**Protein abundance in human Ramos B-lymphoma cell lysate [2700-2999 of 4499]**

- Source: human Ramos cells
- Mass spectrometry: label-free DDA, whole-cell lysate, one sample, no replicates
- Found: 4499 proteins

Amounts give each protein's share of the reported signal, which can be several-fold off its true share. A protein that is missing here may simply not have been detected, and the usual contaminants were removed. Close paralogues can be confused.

Rank	Gene	Description	Amount (ppm)
2700	INPP5B	Type II inositol 1,4,5-trisphosphate 5-phosphatase	18
2701	ADGRE5	Adhesion G protein-coupled receptor E5	17
2702	NOL10	Nucleolar protein 10	17
2703	GNA13	Guanine nucleotide-binding protein subunit alpha-13	17
2704	SEC14L1	SEC14-like protein 1	17
2705	BRCC3	Lys-63-specific deubiquitinase BRCC36	17
2706	HS2ST1	Heparan sulfate 2-O-sulfotransferase 1	17
2707	CHAF1A	Chromatin assembly factor 1 subunit A	17
2708	NDUFB4	NADH dehydrogenase [ubiquinone] 1 beta subcomplex subunit 4	17
2709	POGZ	Pogo transposable element with ZNF domain	17
2710	RBM33	RNA-binding protein 33	17
2711	SH2D1A	SH2 domain-containing protein 1A	17
2712	PTBP2	Polypyrimidine tract-binding protein 2	17
2713	TBC1D24	TBC1 domain family member 24	17
2714	NDUFA6	NADH dehydrogenase [ubiquinone] 1 alpha subcomplex subunit 6	17
2715	RASAL3	RAS protein activator like-3	17
2716	ETS1	Protein C-ets-1	17
2717	ISY1	Pre-mRNA-splicing factor ISY1 homolog	17
2718	KIF22	Kinesin-like protein KIF22	17
2719	USP22	Ubiquitin carboxyl-terminal hydrolase 22	17
2720	GPN3	GPN-loop GTPase 3	17
2721	MTMR6	Phosphatidylinositol-3,5-bisphosphate 3-phosphatase MTMR6	17
2722	IKZF1	DNA-binding protein Ikaros	17
2723	DPP9	Dipeptidyl peptidase 9	17
2724	PARG	Poly(ADP-ribose) glycohydrolase	17
2725	YKT6	Synaptobrevin homolog YKT6	17
2726	RANBP9	Ran-binding protein 9	17
2727	ALKBH5	RNA demethylase ALKBH5	17
2728	TPMT	Thiopurine S-methyltransferase	17
2729	KIN	DNA/RNA-binding protein KIN17	17
2730	ANAPC5	Anaphase-promoting complex subunit 5	17
2731	WDR43	WD repeat-containing protein 43	17
2732	PML	Protein PML	17
2733	PLK1	Serine/threonine-protein kinase PLK1	17
2734	PPP2R5E	Serine/threonine-protein phosphatase 2A 56 kDa regulatory subunit epsilon isoform	17
2735	FARS2	Phenylalanine--tRNA ligase, mitochondrial	17
2736	USP8	Ubiquitin carboxyl-terminal hydrolase 8	17
2737	MYO9B	Unconventional myosin-IXb	17
2738	TSR2	Pre-rRNA-processing protein TSR2 homolog	17
2739	PPP1R18	Phostensin	17
2740	NFATC2IP	NFATC2-interacting protein	16
2741	CYB5A	Cytochrome b5	16
2742	DIDO1	Death-inducer obliterator 1	16
2743	FXN	Frataxin, mitochondrial	16
2744	RBMS1	RNA-binding motif, single-stranded-interacting protein 1	16
2745	RGS14	Regulator of G-protein signaling 14	16
2746	PIK3R4	Phosphoinositide 3-kinase regulatory subunit 4	16
2747	FN3KRP	Ketosamine-3-kinase	16
2748	MRPL2	Large ribosomal subunit protein uL2m	16
2749	WDR11	WD repeat-containing protein 11	16
2750	GBF1	Golgi-specific brefeldin A-resistance guanine nucleotide exchange factor 1	16
2751	LAMTOR1	Ragulator complex protein LAMTOR1	16
2752	MIPEP	Mitochondrial intermediate peptidase	16
2753	EBP	3-beta-hydroxysteroid-Delta(8),Delta(7)-isomerase	16
2754	MPST	3-mercaptopyruvate sulfurtransferase	16
2755	RIOK1	Serine/threonine-protein kinase RIO1	16
2756	PXK	PX domain-containing protein kinase-like protein	16
2757	PHF3	PHD finger protein 3	16
2758	TXLNG	Gamma-taxilin	16
2759	DNMBP	Dynamin-binding protein	16
2760	MTHFR	Methylenetetrahydrofolate reductase (NADPH)	16
2761	SLC25A22	Mitochondrial glutamate carrier 1	16
2762	MRPL10	Large ribosomal subunit protein uL10m	16
2763	CD40	Tumor necrosis factor receptor superfamily member 5	16
2764	TUT7	Terminal uridylyltransferase 7	16
2765	SFSWAP	Splicing factor, suppressor of white-apricot homolog	16
2766	OCIAD1	OCIA domain-containing protein 1	16
2767	EEF1AKMT4	EEF1A lysine methyltransferase 4	16
2768	RRP8	Ribosomal RNA-processing protein 8	16
2769	TMEM33	Transmembrane protein 33	16
2770	OAS2	2'-5'-oligoadenylate synthase 2	16
2771	DHCR24	Delta(24)-sterol reductase	16
2772	RCC1L	RCC1-like G exchanging factor-like protein	16
2773	BUB1B	Mitotic checkpoint serine/threonine-protein kinase BUB1 beta	16
2774	ARL6IP4	ADP-ribosylation factor-like protein 6-interacting protein 4	16
2775	SCAMP1	Secretory carrier-associated membrane protein 1	16
2776	SPTLC1	Serine palmitoyltransferase 1	16
2777	NDUFA2	NADH dehydrogenase [ubiquinone] 1 alpha subcomplex subunit 2	16
2778	NSMCE3	Non-structural maintenance of chromosomes element 3 homolog	16
2779	PTPN23	Tyrosine-protein phosphatase non-receptor type 23	16
2780	ORC3	Origin recognition complex subunit 3	16
2781	HAGH	Hydroxyacylglutathione hydrolase, mitochondrial	16
2782	GUK1	Guanylate kinase	16
2783	FAM136A	Protein FAM136A	16
2784	TMCO1	Calcium load-activated calcium channel	16
2785	MTHFS	5-formyltetrahydrofolate cyclo-ligase	16
2786	HERC4	Probable E3 ubiquitin-protein ligase HERC4	16
2787	UBL5	Ubiquitin-like protein 5	16
2788	MTOR	Serine/threonine-protein kinase mTOR	16
2789	NMI	N-myc-interactor	16
2790	RDH11	Retinol dehydrogenase 11	16
2791	EEA1	Early endosome antigen 1	16
2792	ZCRB1	Zinc finger CCHC-type and RNA-binding motif-containing protein 1	16
2793	KPNA1	Importin subunit alpha-5	16
2794	STEEP1	STING ER exit protein	16
2795	GCAT	2-amino-3-ketobutyrate coenzyme A ligase, mitochondrial	16
2796	NOP9	Nucleolar protein 9	16
2797	SS18	Protein SSXT	15
2798	NDUFB5	NADH dehydrogenase [ubiquinone] 1 beta subcomplex subunit 5, mitochondrial	15
2799	ZWILCH	Protein zwilch homolog	15
2800	UBTF	Nucleolar transcription factor 1	15
2801	NUB1	NEDD8 ultimate buster 1	15
2802	MX1	Interferon-induced GTP-binding protein Mx1	15
2803	UTP15	U3 small nucleolar RNA-associated protein 15 homolog	15
2804	ZNF428	Zinc finger protein 428	15
2805	DNAJC21	DnaJ homolog subfamily C member 21	15
2806	CLASP1	CLIP-associating protein 1	15
2807	NOL11	Nucleolar protein 11	15
2808	NUBP1	Cytosolic Fe-S cluster assembly factor NUBP1	15
2809	LSM14B	Protein LSM14 homolog B	15
2810	AFTPH	Aftiphilin	15
2811	NCDN	Neurochondrin	15
2812	NUDCD3	NudC domain-containing protein 3	15
2813	FASTKD2	FAST kinase domain-containing protein 2, mitochondrial	15
2814	PRKAA1	5'-AMP-activated protein kinase catalytic subunit alpha-1	15
2815	CCDC88C	Protein Daple	15
2816	PPP3CB	Serine/threonine-protein phosphatase 2B catalytic subunit beta isoform	15
2817	TBC1D1	TBC1 domain family member 1	15
2818	RAB5B	Ras-related protein Rab-5B	15
2819	USP47	Ubiquitin carboxyl-terminal hydrolase 47	15
2820	RCL1	RNA 3'-terminal phosphate cyclase-like protein	15
2821	RSRC2	Arginine/serine-rich coiled-coil protein 2	15
2822	TOP3B	DNA topoisomerase 3-beta-1	15
2823	ERCC6L	DNA excision repair protein ERCC-6-like	15
2824	COMMD4	COMM domain-containing protein 4	15
2825	SNAPIN	SNARE-associated protein Snapin	15
2826	GPN1	GPN-loop GTPase 1	15
2827	OAS1	2'-5'-oligoadenylate synthase 1	15
2828	STXBP2	Syntaxin-binding protein 2	15
2829	IFI35	Interferon-induced 35 kDa protein	15
2830	DIS3L2	DIS3-like exonuclease 2	15
2831	HELLS	Lymphoid-specific helicase	15
2832	DHX57	Putative ATP-dependent RNA helicase DHX57	15
2833	PINX1	PIN2/TERF1-interacting telomerase inhibitor 1	15
2834	DDX55	ATP-dependent RNA helicase DDX55	15
2835	UTP4	U3 small nucleolar RNA-associated protein 4 homolog	15
2836	UBE2G2	Ubiquitin-conjugating enzyme E2 G2	15
2837	GOLPH3L	Golgi phosphoprotein 3-like	15
2838	NCAPD3	Condensin-2 complex subunit D3	15
2839	SETD3	Actin-histidine N-methyltransferase	15
2840	MRPL51	Large ribosomal subunit protein mL51	15
2841	IKZF3	Zinc finger protein Aiolos	15
2842	PRC1	Protein regulator of cytokinesis 1	15
2843	CHRAC1	Chromatin accessibility complex protein 1	15
2844	CCNB1	G2/mitotic-specific cyclin-B1	14
2845	MTIF2	Translation initiation factor IF-2, mitochondrial	14
2846	CHEK2	Serine/threonine-protein kinase Chk2	14
2847	FMC1	Protein FMC1 homolog	14
2848	SCYL1	N-terminal kinase-like protein	14
2849	NGDN	Neuroguidin	14
2850	ARHGAP35	Rho GTPase-activating protein 35	14
2851	SIT1	Signaling threshold-regulating transmembrane adapter 1	14
2852	SCLY	Selenocysteine lyase	14
2853	DSCC1	Sister chromatid cohesion protein DCC1	14
2854	GSTK1	Glutathione S-transferase kappa 1	14
2855	REXO4	RNA exonuclease 4	14
2856	MAPK3	Mitogen-activated protein kinase 3	14
2857	AAMDC	Mth938 domain-containing protein	14
2858	ALDH1B1	Aldehyde dehydrogenase X, mitochondrial	14
2859	BOD1L1	Biorientation of chromosomes in cell division protein 1-like 1	14
2860	COPS9	COP9 signalosome complex subunit 9	14
2861	MOGS	Mannosyl-oligosaccharide glucosidase	14
2862	GLTP	Glycolipid transfer protein	14
2863	ACTR5	Actin-related protein 5	14
2864	PIP4K2A	Phosphatidylinositol 5-phosphate 4-kinase type-2 alpha	14
2865	DCAF16	DDB1- and CUL4-associated factor 16	14
2866	PGGT1B	Geranylgeranyl transferase type-1 subunit beta	14
2867	BCL6	B-cell lymphoma 6 protein	14
2868	GSK3B	Glycogen synthase kinase-3 beta	14
2869	ATPAF2	ATP synthase mitochondrial F1 complex assembly factor 2	14
2870	EP300	Histone acetyltransferase p300	14
2871	RBM7	RNA-binding protein 7	14
2872	WDR6	tRNA (34-2'-O)-methyltransferase regulator WDR6	14
2873	PALS2	Protein PALS2	14
2874	CHCHD4	Mitochondrial intermembrane space import and assembly protein 40	14
2875	TRAPPC5	Trafficking protein particle complex subunit 5	14
2876	CTU2	Cytoplasmic tRNA 2-thiolation protein 2	14
2877	RAF1	RAF proto-oncogene serine/threonine-protein kinase	14
2878	GEMIN7	Gem-associated protein 7	14
2879	OSBPL8	Oxysterol-binding protein-related protein 8	14
2880	AP3S1	AP-3 complex subunit sigma-1	14
2881	PSMG4	Proteasome assembly chaperone 4	14
2882	NFKB2	Nuclear factor NF-kappa-B p100 subunit	14
2883	DIP2B	Disco-interacting protein 2 homolog B	14
2884	COG2	Conserved oligomeric Golgi complex subunit 2	14
2885	BRAF	Serine/threonine-protein kinase B-raf	14
2886	CHD8	Chromodomain-helicase-DNA-binding protein 8	14
2887	HEXIM1	Protein HEXIM1	14
2888	PAXBP1	PAX3- and PAX7-binding protein 1	14
2889	CD27	CD27 antigen	14
2890	RSBN1	Lysine-specific demethylase 9	14
2891	DCTN3	Dynactin subunit 3	14
2892	PUM1	Pumilio homolog 1	14
2893	RPP25L	Ribonuclease P protein subunit p25-like protein	14
2894	LYPLAL1	Lysophospholipase-like protein 1	14
2895	DNMT3B	DNA (cytosine-5)-methyltransferase 3B	14
2896	OS9	Protein OS-9	14
2897	NDUFB8	NADH dehydrogenase [ubiquinone] 1 beta subcomplex subunit 8, mitochondrial	14
2898	NLRC3	NLR family CARD domain-containing protein 3	14
2899	STX5	Syntaxin-5	14
2900	UBQLN2	Ubiquilin-2	14
2901	NSD2	Histone-lysine N-methyltransferase NSD2	14
2902	MAVS	Mitochondrial antiviral-signaling protein	14
2903	UTP3	Something about silencing protein 10	14
2904	PDP1	[Pyruvate dehydrogenase [acetyl-transferring]]-phosphatase 1, mitochondrial	14
2905	ATXN3	Ataxin-3	13
2906	RAB3GAP2	Rab3 GTPase-activating protein non-catalytic subunit	13
2907	YME1L1	ATP-dependent zinc metalloprotease YME1L1	13
2908	MAGED2	Melanoma-associated antigen D2	13
2909	CXorf38	Uncharacterized protein CXorf38	13
2910	PAG1	Phosphoprotein associated with glycosphingolipid-enriched microdomains 1	13
2911	VPS45	Vacuolar protein sorting-associated protein 45	13
2912	GCLC	Glutamate--cysteine ligase catalytic subunit	13
2913	CCDC137	Coiled-coil domain-containing protein 137	13
2914	RSRC1	Serine/Arginine-related protein 53	13
2915	CCZ1B	Vacuolar fusion protein CCZ1 homolog B	13
2916	SUGP1	SURP and G-patch domain-containing protein 1	13
2917	CUSTOS	Protein CUSTOS	13
2918	BRAP	BRCA1-associated protein	13
2919	SPCS3	Signal peptidase complex subunit 3	13
2920	PIK3AP1	Phosphoinositide 3-kinase adapter protein 1	13
2921	TAB1	TGF-beta-activated kinase 1 and MAP3K7-binding protein 1	13
2922	GOLPH3	Golgi phosphoprotein 3	13
2923	KDM4B	Lysine-specific demethylase 4B	13
2924	CLPTM1	Putative lipid scramblase CLPTM1	13
2925	MAP4K1	Mitogen-activated protein kinase kinase kinase kinase 1	13
2926	TAF10	Transcription initiation factor TFIID subunit 10	13
2927	RABL6	Rab-like protein 6	13
2928	ATG7	Ubiquitin-like modifier-activating enzyme ATG7	13
2929	DGCR8	Microprocessor complex subunit DGCR8	13
2930	HEXD	Hexosaminidase D	13
2931	CKS1B	Cyclin-dependent kinases regulatory subunit 1	13
2932	TLK2	Serine/threonine-protein kinase tousled-like 2	13
2933	VIRMA	Protein virilizer homolog	13
2934	SARM1	NAD(+) hydrolase SARM1	13
2935	PLD3	5'-3' exonuclease PLD3	13
2936	TTC4	Tetratricopeptide repeat protein 4	13
2937	WDR48	WD repeat-containing protein 48	13
2938	MRPL47	Large ribosomal subunit protein uL29m	13
2939	OXSM	3-oxoacyl-[acyl-carrier-protein] synthase, mitochondrial	13
2940	CCDC97	Coiled-coil domain-containing protein 97	13
2941	RPS6KA1	Ribosomal protein S6 kinase alpha-1	13
2942	ZMYM3	Zinc finger MYM-type protein 3	13
2943	NUMB	Protein numb homolog	13
2944	DDX52	Probable ATP-dependent RNA helicase DDX52	13
2945	ERCC2	General transcription and DNA repair factor IIH helicase subunit XPD	13
2946	C1orf52	UPF0690 protein C1orf52	13
2947	DPM1	Dolichol-phosphate mannosyltransferase subunit 1	13
2948	BAZ1A	Bromodomain adjacent to zinc finger domain protein 1A	13
2949	CTNND1	Catenin delta-1	13
2950	MRPL58	Large ribosomal subunit protein mL62	13
2951	CHID1	Chitinase domain-containing protein 1	13
2952	KBTBD4	Kelch repeat and BTB domain-containing protein 4	13
2953	SNAP29	Synaptosomal-associated protein 29	13
2954	NOL7	U3 small nucleolar RNA-associated protein NOL7	13
2955	SBF1	Myotubularin-related protein 5	13
2956	NEDD1	Protein NEDD1	13
2957	SEC61A1	Protein transport protein Sec61 subunit alpha isoform 1	13
2958	RBM38	RNA-binding protein 38	13
2959	ABCB1	ATP-dependent translocase ABCB1	13
2960	ABCD3	ATP-binding cassette sub-family D member 3	13
2961	DCTD	Deoxycytidylate deaminase	12
2962	CYTH1	Cytohesin-1	12
2963	GGA1	ADP-ribosylation factor-binding protein GGA1	12
2964	HMG20A	High mobility group protein 20A	12
2965	FNTB	Protein farnesyltransferase subunit beta	12
2966	CNOT10	CCR4-NOT transcription complex subunit 10	12
2967	MTMR1	Phosphatidylinositol-3-phosphate phosphatase MTMR1	12
2968	RCN1	Reticulocalbin-1	12
2969	MYCBP2	E3 ubiquitin-protein ligase MYCBP2	12
2970	TAF7	Transcription initiation factor TFIID subunit 7	12
2971	FOXRED1	FAD-dependent oxidoreductase domain-containing protein 1	12
2972	NR2C2AP	Nuclear receptor 2C2-associated protein	12
2973	ARIH2	E3 ubiquitin-protein ligase ARIH2	12
2974	OSBPL11	Oxysterol-binding protein-related protein 11	12
2975	RRAS2	Ras-related protein R-Ras2	12
2976	RIC8A	Chaperone Ric-8A	12
2977	SCO1	Protein SCO1 homolog, mitochondrial	12
2978	ARIH1	E3 ubiquitin-protein ligase ARIH1	12
2979	GCC2	GRIP and coiled-coil domain-containing protein 2	12
2980	RNF2	E3 ubiquitin-protein ligase RING2	12
2981	CIAO2A	Cytosolic iron-sulfur assembly component 2A	12
2982	MINDY3	Ubiquitin carboxyl-terminal hydrolase MINDY-3	12
2983	PPP2R5A	Serine/threonine-protein phosphatase 2A 56 kDa regulatory subunit alpha isoform	12
2984	TFIP11	Tuftelin-interacting protein 11	12
2985	SENP3	Sentrin-specific protease 3	12
2986	UPF2	Regulator of nonsense transcripts 2	12
2987	NCOR1	Nuclear receptor corepressor 1	12
2988	RWDD4	RWD domain-containing protein 4	12
2989	XPO4	Exportin-4	12
2990	SLC2A1	Solute carrier family 2, facilitated glucose transporter member 1	12
2991	CTSA	Lysosomal protective protein	12
2992	SUPT4H1	Transcription elongation factor SPT4	12
2993	NDUFA12	NADH dehydrogenase [ubiquinone] 1 alpha subcomplex subunit 12	12
2994	CARNMT1	Carnosine N-methyltransferase	12
2995	AFG2A	ATPase family gene 2 protein homolog A	12
2996	TUBGCP2	Gamma-tubulin complex component 2	12
2997	SAMD9	Sterile alpha motif domain-containing protein 9	12
2998	IST1	IST1 homolog	12
2999	STK39	STE20/SPS1-related proline-alanine-rich protein kinase	12